Title: tyrS (Tyrosine--tRNA ligase) in Pseudomonas putida

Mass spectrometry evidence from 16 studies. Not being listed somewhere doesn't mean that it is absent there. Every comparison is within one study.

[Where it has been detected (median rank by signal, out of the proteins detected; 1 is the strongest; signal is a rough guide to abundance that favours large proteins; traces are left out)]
cultured cells	no. 370 of 2000 (15 studies, middle half 310 to 420)

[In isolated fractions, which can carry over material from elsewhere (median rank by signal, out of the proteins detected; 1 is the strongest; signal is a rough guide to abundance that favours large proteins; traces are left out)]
cultured cells, membranes	no. 350 of 2400 (1 study)

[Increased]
genome-reduced Pseudomonas putida KT2440 SEM1.4 cells grown on acetate minimal medium | acetate-evolved clone vs parental strain, both grown in 100 mM acetate | 1.7x (n=4)

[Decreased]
engineered Pseudomonas putida KT2440 strain 2162 cells | gacA deletion vs parent strain | 1.6x (n=4)
Pseudomonas putida KT2440 CRISPRi strains engineered for isoprenol production | CRISPRi PP_0813+PP_0814+PP_0815 vs control strain | 1.6x (n=3)